**NME2 (Nucleoside diphosphate kinase) in Equus caballus [A0A5F5PRI0]**

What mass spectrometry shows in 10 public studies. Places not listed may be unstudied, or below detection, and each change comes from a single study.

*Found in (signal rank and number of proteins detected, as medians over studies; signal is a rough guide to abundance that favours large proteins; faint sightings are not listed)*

endometrium | no. 72 of 2000 (1 study)
myofibroblasts | no. 110 of 3200 (1 study)
left ventricle | no. 160 of 3600 (2 studies, 120 to 200)
yolk sac fluid | no. 69 of 660 (1 study)
right atrium | no. 180 of 3900 (2 studies, 170 to 180)
right ventricle | no. 200 of 4600 (1 study)
articular cartilage | no. 170 of 3000 (1 study)
superficial digital flexor tendon | no. 240 of 4600 (1 study)
left atrium | no. 210 of 3100 (3 studies, 200 to 1400)
common digital extensor tendon | no. 250 of 3800 (1 study)
deep digital flexor tendon | no. 280 of 3900 (1 study)
seminal plasma | no. 210 of 550 (1 study)
dental pulp | no. 310 of 880 (1 study)
uterine fluid | no. 250 of 360 (1 study)

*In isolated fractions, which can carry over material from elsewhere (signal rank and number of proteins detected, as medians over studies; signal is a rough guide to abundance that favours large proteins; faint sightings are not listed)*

co-culture, culture medium | no. 160 of 600 (1 study)